Wwp1, E3 ubiquitin-protein ligase in Rattus norvegicus

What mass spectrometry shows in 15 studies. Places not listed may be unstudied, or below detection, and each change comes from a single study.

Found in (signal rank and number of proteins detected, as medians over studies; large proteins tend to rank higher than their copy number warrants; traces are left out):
- urine	rank 1100 of 1900 (1 study)
- trigeminal ganglion	rank 1900 of 4800 (1 study)
- kidney	rank 3500 of 7300 (3 studies, 3300 to 3600)
- hippocampus	rank 3800 of 8000 (3 studies, 3400 to 5300)
- primitive heart tube	rank 3600 of 7100 (1 study)
- glomerulus	rank 3400 of 6200 (1 study)
- cerebellar white matter	rank 3400 of 4900 (1 study)
- cerebellum molecular layer	rank 3500 of 5100 (1 study)
- spinal cord	rank 4100 of 6700 (2 studies, 3900 to 4300)
- frontal cortex	rank 4200 of 6700 (1 study)
- heart primordium	rank 4400 of 7200 (1 study)
- heart	rank 4400 of 6500 (2 studies)
- INS-1E cells	rank 6400 of 10000 (1 study)

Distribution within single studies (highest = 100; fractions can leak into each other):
- fractions of INS-1E cells: nucleus 100, membranes 29, whole 25, cytoplasm 14

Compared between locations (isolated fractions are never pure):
- nucleus vs total lysate [Rattus norvegicus INS-1E cells]: 3.7× higher (n=3)